== Mus musculus Ugt1a7 (UDP-glucuronosyltransferase 1A7) ==

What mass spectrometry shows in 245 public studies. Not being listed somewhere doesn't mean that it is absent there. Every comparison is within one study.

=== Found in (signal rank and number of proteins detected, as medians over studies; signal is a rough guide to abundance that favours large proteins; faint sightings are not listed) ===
* intestinal epithelial cells — #68 of 7300 (1 study)
* proximal colon — #120 of 5900 (1 study)
* reprogrammed hepatocytes — #160 of 3800 (1 study)
* cecum — #170 of 4200 (1 study)
* kidney tubules — #220 of 6100 (2 studies, 210 to 230)
* intestinal organoids — #200 of 4600 (3 studies, 140 to 240)
* distal colon — #230 of 6000 (1 study)
* lung fibroblasts — #270 of 7100 (1 study)
* spinal cord macrophages — #320 of 8400 (1 study)
* liver-recruited macrophages — #270 of 4600 (1 study)
* skin fibroblasts — #310 of 5400 (1 study)
* kidney — #320 of 4800 (28 studies, middle half 190 to 620)
* cultured microglia — #390 of 7000 (1 study)
* small intestine epithelium — #310 of 4200 (2 studies, 310 to 320)
* gonadal white adipocytes — #450 of 7600 (1 study)
* preosteoclasts — #400 of 5600 (1 study)
* colon epithelial cells — #420 of 5800 (4 studies, 56 to 1600)
* bone marrow monocytes — #360 of 4100 (1 study)
* large intestine — #500 of 7300 (1 study)
* Hoxb8-derived macrophages — #420 of 5100 (2 studies, 280 to 570)
* IMG microglial cells — #530 of 7700 (2 studies, 500 to 560)
* pericytes — #430 of 5000 (1 study)
* peritoneal macrophages — #510 of 6800 (1 study)
* feces (microbial community with Mus musculus) — #130 of 430 (2 studies, 54 to 210)
* small intestine — #540 of 5200 (3 studies, 180 to 1600)
* bone marrow-derived macrophages (Mus musculus with Mycobacterium avium) — #350 of 2100 (1 study)
* jejunum — #500 of 4500 (4 studies, 200 to 740)
* pulmonary artery smooth muscle cells — #350 of 2200 (1 study)
* J774A.1 cells — #590 of 5900 (1 study)
* colon — #460 of 3300 (12 studies, middle half 270 to 540)
* visceral adipose tissue — #770 of 8700 (1 study)
* intestinal crypts — #510 of 3800 (2 studies, 470 to 550)
* gastric epithelial cells — #560 of 4400 (1 study)
* blood myeloid cells — #680 of 6000 (1 study)
* ileum — #530 of 3600 (2 studies, 460 to 600)
* microglia — #660 of 5600 (10 studies, middle half 390 to 870)
* stomach — #780 of 7700 (3 studies, 720 to 2000)
* AML cells — #670 of 5600 (1 study)
* bone marrow-derived dendritic cells (Mus musculus with Murine coronavirus) — #460 of 2600 (1 study)
* lymph node fibroblastic reticular cells — #470 of 2800 (1 study)
* bone marrow-derived macrophages — #540 of 3600 (13 studies, middle half 360 to 830)
* intestinal villus — #300 of 1000 (1 study)
* hematopoietic progenitor cells — #750 of 6600 (1 study)
* bone marrow inflammatory monocytes — #780 of 6700 (1 study)
* subcutaneous adipose tissue — #910 of 8700 (1 study)
* intestine — #780 of 6000 (4 studies, 250 to 1700)
* colon epithelium (Mus musculus with Citrobacter rodentium) — #870 of 6300 (1 study)
* colon (Mus musculus with Citrobacter rodentium) — #760 of 4700 (1 study)
* monocytic MDSCs — #480 of 1900 (1 study)
* Hoxb8-derived neutrophils — #700 of 3900 (1 study)
* colonic mucus — #450 of 1500 (1 study)
* N9 microglia — #930 of 6300 (1 study)
* glomerulus — #750 of 4100 (4 studies, 450 to 3200)
* kidney glomerulus — #1100 of 8800 (1 study)
* gonadal adipose tissue — #1000 of 6400 (1 study)
* kidney (Mus musculus with Mouse kidney parvovirus) — #620 of 2100 (1 study)
* bone marrow-derived dendritic cells — #740 of 2900 (2 studies, 500 to 990)
* abscess interface (Mus musculus with Staphylococcus aureus) — #690 of 2200 (1 study)
* RAW264.7 cells — #1100 of 5300 (3 studies, 700 to 1400)
* kidney cortex — #640 of 1800 (1 study)
* alveolar macrophages — #990 of 4000 (1 study)
* natural killer cells — #1100 of 4600 (1 study)
* synovial fluid cells — #960 of 3100 (1 study)
* osteoclasts — #1000 of 3400 (1 study)
* lung neutrophils — #1100 of 4000 (2 studies, 700 to 1500)
* tenocytes — #1400 of 6200 (1 study)
* MutuDC cells — #1500 of 6400 (1 study)
* BMA3.1A7 cells — #1400 of 5500 (1 study)
* testis — #1600 of 5900 (7 studies, 940 to 3000)
* hepatocellular carcinoma tumor — #680 of 1100 (1 study)
* kidney abscess (Mus musculus with Staphylococcus aureus) — #950 of 2100 (1 study)
* glomeruli — #2100 of 9700 (1 study)
* bone marrow — #1700 of 6200 (3 studies, 1600 to 2100)
* superior mesenteric artery — #1100 of 2400 (1 study)
* fibroblasts — #2000 of 7900 (1 study)
* dorsal root ganglion macrophages — #1000 of 1900 (1 study)
* epididymal white adipose tissue — #1800 of 5500 (4 studies, 1600 to 2700)
* immortalized macrophages — #1700 of 4900 (1 study)
* lung — #2000 of 6800 (10 studies, middle half 1500 to 3000)
* cortical GFP-negative cells — #1600 of 3900 (2 studies, 1400 to 1800)
* lung tumor — #1800 of 5500 (1 study)
* bone marrow neutrophils — #1600 of 4000 (3 studies, 270 to 1700)
* lineage-negative bone marrow cells — #1600 of 4000 (1 study)
* BV-2 cells — #2000 of 6100 (4 studies, 900 to 3500)
* Hoxb8-FL cells — #1300 of 2600 (1 study)
* Hoxb8 progenitor cells — #1800 of 4800 (1 study)
* immortalized bone marrow-derived macrophages — #2000 of 5700 (2 studies, 1700 to 2400)
* sperm — #1700 of 4200 (3 studies, 1600 to 2000)
* Paneth cells — #1900 of 4600 (1 study)
* forebrain — #2500 of 7600 (1 study)
* mesangial cells — #1700 of 3500 (1 study)
* subcutaneous white adipose tissue — #2300 of 6100 (3 studies, 1300 to 4100)
* embryonic fibroblasts — #2200 of 5200 (6 studies, 1100 to 3700)
* pancreatic cancer cells — #2600 of 7100 (1 study)
* paw skin — #2600 of 6900 (2 studies, 2200 to 3000)
* thoracic aorta — #2800 of 7900 (1 study)
* Paneth cells (Mus musculus with Salmonella enterica) — #2200 of 4600 (1 study)
* inhibitory forebrain neurons — #2000 of 3800 (1 study)
* glomerular endothelial cells — #2100 of 4000 (1 study)
* bEnd.3 cells — #2500 of 5300 (2 studies, 2200 to 2800)
* splenic red pulp macrophages — #2800 of 6400 (1 study)
* round spermatids — #2600 of 5200 (1 study)
* ovary — #3000 of 6900 (2 studies, 2700 to 3300)
* podocytes — #2200 of 3500 (1 study)
* LM3 cells — #2900 of 5800 (1 study)
* adipose tissue — #3100 of 6500 (1 study)
* NIH-3T3 cells — #2900 of 5500 (2 studies, 1100 to 4700)
* brain endothelial cells — #3400 of 7200 (1 study)
* brown adipose tissue — #3600 of 7900 (1 study)
* cortical astrocytes — #3300 of 6500 (1 study)
* spleen — #3600 of 7800 (6 studies, 1400 to 5000)
* forearm bone — #3500 of 6400 (1 study)
* thymus — #4000 of 7900 (2 studies, 3900 to 4100)
* pelvis — #3500 of 6100 (1 study)
* right atrium — #3300 of 5500 (2 studies, 3000 to 3700)
* blood progenitor cells — #4100 of 8300 (1 study)
* spermatogonia — #3900 of 7300 (1 study)
* left atrium — #3400 of 5300 (2 studies, 3000 to 3800)
* cortex — #3900 of 6700 (1 study)
* femur — #3800 of 6200 (1 study)
* AML12 cells — #3700 of 5800 (2 studies, 2800 to 4700)
* striatum — #4400 of 7800 (1 study)
* CD4+ T cells — #4200 of 7100 (1 study)
* pancreas — #4600 of 7400 (2 studies, 4400 to 4900)
* skeletal muscle — #4400 of 6600 (2 studies, 2900 to 5900)
* ML-1 cells — #4600 of 7100 (1 study)

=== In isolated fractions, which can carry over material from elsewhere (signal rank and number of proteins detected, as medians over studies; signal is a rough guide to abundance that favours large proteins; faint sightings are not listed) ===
* kidney, integral membranes — #30 of 1700 (1 study)
* bone marrow, membranes — #67 of 8500 (1 study)
* intestine, integral membranes — #36 of 1900 (1 study)
* intestinal organoids, mitochondria — #76 of 2700 (1 study)
* urinary bladder, integral membranes — #71 of 1800 (1 study)
* adipocytes, extracellular vesicles — #160 of 1800 (1 study)
* J774 macrophages, light membranes — #240 of 3100 (1 study)
* kidney tubular epithelial cells, mitochondria — #170 of 1400 (1 study)
* lung, integral membranes — #310 of 2200 (1 study)
* hepatic stellate cells, membranes — #430 of 3900 (1 study)
* kidney, nuclear extract — #620 of 7200 (1 study)
* testis, 80S ribosomes — #320 of 1400 (1 study)
* placenta, extracellular vesicles — #320 of 1200 (1 study)
* gonadal white adipocytes, culture medium — #940 of 6900 (1 study)
* spleen, integral membranes — #580 of 2200 (1 study)
* small intestinal epithelial cells, membranes — #1300 of 6400 (1 study)
* liver, nuclear extract — #1700 of 6500 (1 study)
* brain microvessels, microvascular fragments — #2300 of 9100 (1 study)

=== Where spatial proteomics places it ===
* nucleus (UniProt gives endoplasmic reticulum) — liver

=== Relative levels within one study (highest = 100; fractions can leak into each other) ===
* kidney 100, liver 24, brain 10
* kidney 100, lung 2, spleen 1
* cultured microglia 100, microglia 68, BV-2 cells 25
* liver 100, kidney 94, brain 18
* liver 100, large intestine 18, stomach 13, kidney 10, down to lung 4
* paw skin 100, sciatic nerve 24, dorsal root ganglion 15

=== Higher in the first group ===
* FACS-sorted blood progenitor cells from mice; GATA-2 -77 enhancer mutant vs wild type: 1.8× (n=3)
* brown adipose tissue of mice; Emc3 knockout vs floxed control: 2.9× (n=3)
* cultured Kras-driven mouse cancer cells (PMXS vector control line); 24 h starvation vs untreated: 1.5× (n=3)
* corpus callosum of mice; lysolecithin lesion at 7 dpi vs no injection: quantified only in 7 dpi (n=4)
* mouse embryonic fibroblasts and early iPSC colonies during reprogramming with Yamanaka factors; day 3 vs day 0 of reprogramming, CYLD-deficient: 1.6× (n=3)
* epididymal visceral white adipose tissue of mice; 4 weeks high-fat diet then 4 weeks chow vs 8 weeks regular chow: 1.6× (n=5)
* mouse EPP2 pancreatic cancer cells with doxycycline-induced Cas9; Ctu1 knockout vs control, both DMSO: 2.7× (n=5)
* mouse EPP2 pancreatic cancer cells with doxycycline-induced Cas9; Elp3 knockout vs control, both DMSO: 4.3× (n=5)
* mouse EPP2 pancreatic cancer cells with doxycycline-induced Cas9; Ctu1 knockout vs control, both with 50 nM rapamycin: 4.3× (n=5)
* mouse EPP2 pancreatic cancer cells with doxycycline-induced Cas9; Elp3 knockout vs control, both with 50 nM rapamycin: 4.9× (n=5)
* mouse EPP2 pancreatic cancer cells with doxycycline-induced Cas9; 50 nM rapamycin (40 h) vs DMSO in Ctu1 knockout cells: 1.9× (n=5)
* medium conditioned for 24 h by gonadal white adipose tissue adipocytes from high-fat-diet-fed mice; medium from Atg7 knockout adipocytes vs medium from wild type adipocytes, both on high-fat diet: 1.6× (n=4)
* hippocampus of female mice; Tg-SwDI vs wild type, both placebo treated: 1.4× (n=4)
* neutrophils differentiated from mouse Hoxb8 cells for 4 days vs mouse Hoxb8 cell-derived progenitors, before differentiation; day 4 neutrophils vs day 0 progenitors, control cells: 3.9× (n=3)
* mini-gut organoids grown from mouse Lgr5+ intestinal stem cells in Matrigel; differentiated enterocyte-like state (Wnt inhibition with IWP-2) vs crypt-like state (Wnt stimulation with CHIR99021): 4.5× (n=3)
* mini-gut organoids grown in Matrigel from mouse Lgr5+ intestinal stem cells; differentiated (Wnt inhibition, IWP-2) vs crypt-like (Wnt stimulation, CHIR99021): 4.5× (n=3)
* kidney of C57BL/6J mice; 4 weeks vs 1 week of age: 5× (n=10)
* Lin-negative leukemia stem cells sorted from spleens of leukemic mice; Slc6a6 (TauT) knockout vs wild type: 4.5× (n=5)
* livers of adult female mice after 24 h fasting; hepatocyte Tsc1 knockout with RagA GTP vs wild type: 2.4× (n=4)
* cytoplasmic fraction of livers from 3-month-old C57BL/6 mice; hepatocyte-specific Atg7 knockout vs control: 10×
* cytoplasmic fraction of livers from 3-month-old C57BL/6 mice; hepatocyte Atg7 knockout with p62 S351A vs control: 6.9×
* lung tissue of mice; bleomycin vs saline, in Vcan heterozygous mice: 10× (n=3)
* lung of adult C57BL/6J mice; bleomycin (21 days) vs PBS, in wild type: 1.6× (n=3)
* macrophages differentiated in culture from mouse Hoxb8 progenitors with M-CSF; LPS (100 ng/ml, 24 h) vs untrained: 1.6× (n=4)
* mouse MIN6 pancreatic beta-cells; Tmed6 knockdown vs control: 2.4× (n=4)
* mouse prostate cancer MPC3 cells; RNF185 shRNA knockdown vs empty pLKO vector control: quantified only in RNF185 knockdown (n=3)
* pancreas of mice; cerulein-induced acute pancreatitis vs sham: 2.1× (n=6)
* right ventricle of mice; Pkp2 conditional knockout vs control: 1.7× (n=5)
* sciatic nerve of 4-week-old male mice; spared nerve injury vs sham surgery, 14 days after: 2× (n=6)
* back skin of adult mice; imiquimod with vehicle gel vs vehicle gel only: 1.9× (n=6)
* small intestinal crypts of young mice; dietary restriction vs ad libitum feeding: 1.7× (n=4)
* sorted male germ cells from mouse testis; early pachytene vs zygotene spermatocytes: 2× (n=3)

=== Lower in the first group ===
* splenic follicular B cells from mice, sorted and activated in culture with anti-IgM and IL-4 for 24 h; Myc knockout vs control: quantified only in Control (n=3)
* mouse C3H10T1/2 cells; Acly shRNA knockdown vs control: 3.8× (n=3)
* cultured Kras-driven mouse cancer cells (PMXS vector control line); interferon gamma vs untreated: 1.4× (n=3)
* isolated colonic epithelial cells of mice; epithelial Dhps deletion vs floxed control, both infected with Citrobacter rodentium: 1.7× (n=3)
* EpCAM+ colonic epithelial cells sorted from distal colon of C57BL/6 mice; wild-type C. rodentium-attached cells (6 dpi) vs uninfected: 1.7× (n=3)
* EpCAM+ colonic epithelial cells sorted from distal colon of C57BL/6 mice; CRM12 C. rodentium-attached cells (6 dpi) vs uninfected: 1.5× (n=3)
* immortalized mouse macrophages (wild type); LPS (6 h) vs untreated: 1.7× (n=3)
* immortalized mouse macrophages (wild type); LPS (24 h) vs untreated: 1.9× (n=3)
* immortalized mouse macrophages with CRISPR MARCKS knockout; LPS (24 h) vs untreated, in MARCKS knockout cells: 2× (n=3)
* inguinal white adipose tissue of adult male C57BL/6J mice; high-fat diet-induced obesity vs chow-fed control: 1.7× (n=5)
* kidney of adult mice; unilateral ureteral obstruction vs sham operation: 3.8× (n=5)
* liver of female Lal-/- (lysosomal acid lipase-deficient) mice; lanifibranor (30 mg/kg, 21 days) vs vehicle: 1.8× (n=4)
* cytoplasmic fraction of livers from 3-month-old C57BL/6 mice; p62 T352A knock-in vs p62 wild type, both with hepatocyte Atg7 knockout: 14×
* liver of adult male CD2F1 mice; C26 tumour-bearing cachexia vs PBS control, both vehicle-treated: 2× (n=4)
* proximal colon of mice; treated vs untreated: 1.5× (n=8)
* sorted male germ cells from mouse testis; zygotene vs leptotene spermatocytes: 1.7× (n=3)

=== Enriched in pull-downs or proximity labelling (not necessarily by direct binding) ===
* streptavidin pull-downs of biotinylated proteins from BV-2 mouse microglia expressing TurboID alone vs streptavidin pull-downs of biotinylated proteins from untransduced BV-2 mouse microglia; TurboID-expressing cells vs untransduced cells, both with biotin and PBS: quantified only in TurboID PBS (n=3)
* streptavidin pull-downs from mouse MuTuDC dendritic cells expressing TurboID-IRAP; biotin added vs no biotin, after yeast cell uptake: quantified only in with biotin (n=4)

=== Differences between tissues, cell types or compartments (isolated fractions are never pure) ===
* Mus musculus; GFP-positive interneurons vs GFP-negative cells, both from sham mice: quantified only in Sham GFP- (n=6)
* Mus musculus; GFP-positive interneurons vs GFP-negative cells, both sham: quantified only in GFP- sham (n=6)
* Mus musculus; distal vs proximal colon epithelium: 1.8× lower (n=4)
* laser-capture microdissected regions of mouse small intestine; crypt region (Paneth cell-enriched) vs villi: 3.5× lower (n=3)
* Mus musculus; kidney vs brain: 9.9× higher (n=2)
* Mus musculus; kidney vs brain: 5.1× higher (n=2)
* Mus musculus nuclear extract; kidney vs liver, ZT4: 2.9× higher (n=3)
* Mus musculus nuclear extract; kidney vs liver, ZT10: 10× higher (n=3)
* Mus musculus; Lgr5-high cells vs Lgr5-low cells: 1.8× lower (n=12)
* Mus musculus; liver vs brain: 2.4× higher (n=2)
* Mus musculus; liver vs brain: 5.5× higher (n=2)
* Mus musculus; lung vs kidney: 55× lower (n=3)
* Mus musculus nuclear extract; lung vs liver, ZT7: 19× lower (n=3)
* Mus musculus; pDC vs cDC1: 2.1× lower (n=4)
* Mus musculus; pDC vs cDC2: 1.8× lower (n=4)
* Mus musculus; epithelial cell-enriched fraction vs whole jejunum tissue: 2.2× higher (n=9)